**KTI-2 (Kunitz trypsin protease inhibitor) in Glycine max**

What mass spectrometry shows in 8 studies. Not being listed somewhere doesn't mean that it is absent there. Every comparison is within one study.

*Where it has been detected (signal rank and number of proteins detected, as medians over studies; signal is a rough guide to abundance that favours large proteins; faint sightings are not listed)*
radicle: rank 120 of 3100 (1 study)
alternative protein food: rank 170 of 4300 (1 study)
tofu: rank 160 of 1300 (1 study)
leaf (Glycine max with Tetranychus urticae): rank 140 of 840 (1 study)
miso (microbial community with Glycine max): rank 190 of 1200 (1 study)
root: rank 430 of 5500 (1 study)
tempeh (microbial community with Glycine max): rank 240 of 1100 (1 study)
leaf: rank 800 of 1800 (4 studies, 140 to 2400)

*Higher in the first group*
first trifoliate leaves of soybean (Williams 82) seedlings grown hydroponically | low phosphate vs high phosphate | 3.7-fold (n=3)
leaves of soybean plants (Glycine max) | Tetranychus urticae infestation (21 days) vs not infested | 3.6-fold (n=3)
radicles of germinating soybean seeds | 50 mM CaCl2 vs water | 1.5-fold (n=3)